Rattus norvegicus Cyp4f5 – Cytochrome P450 4F5

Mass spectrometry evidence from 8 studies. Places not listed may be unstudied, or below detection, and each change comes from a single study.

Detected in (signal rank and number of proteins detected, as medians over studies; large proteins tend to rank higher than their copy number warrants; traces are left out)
- neurointermediate lobe of pituitary: rank 2800 of 7400 (2 studies, 2200 to 3300)
- NR8383 cells: rank 3000 of 6000 (1 study)
- heart: rank 3400 of 5700 (2 studies, 3200 to 3500)
- left ventricle: rank 3600 of 5400 (1 study)
- left atrium: rank 3900 of 5600 (1 study)
- right atrium: rank 4000 of 5700 (1 study)
- INS-1E cells: rank 6400 of 10000 (1 study)

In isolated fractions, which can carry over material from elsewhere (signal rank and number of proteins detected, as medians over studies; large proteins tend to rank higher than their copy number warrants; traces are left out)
- L6 myoblasts, membranes: rank 1600 of 6200 (1 study)

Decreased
- 7-day myotubes vs undifferentiated myoblasts [membrane-enriched fraction of rat L6 myoblast cell line differentiated into myotubes]: 2-fold (n=3)
- iE-DAP (24 h) vs untreated [rat alveolar macrophage NR8383 cells]: 1.6-fold (n=4)

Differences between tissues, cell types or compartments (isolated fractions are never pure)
- membrane fraction vs total lysate [Rattus norvegicus INS-1E cells]: 1.9-fold higher (n=3)